SMS (Spermine synthase) in Equus caballus

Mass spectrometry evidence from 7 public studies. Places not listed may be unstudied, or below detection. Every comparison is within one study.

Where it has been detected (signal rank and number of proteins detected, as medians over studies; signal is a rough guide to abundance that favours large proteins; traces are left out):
  endometrium — rank 350 of 2000 (1 study)
  left atrium — rank 540 of 3100 (3 studies, 530 to 630)
  uterine fluid — rank 190 of 360 (1 study)
  right atrium — rank 660 of 3900 (2 studies, 650 to 670)
  synovial fluid — rank 340 of 670 (1 study)
  right ventricle — rank 940 of 4600 (1 study)
  left ventricle — rank 950 of 3600 (2 studies, 770 to 1100)
  myofibroblasts — rank 1400 of 3200 (1 study)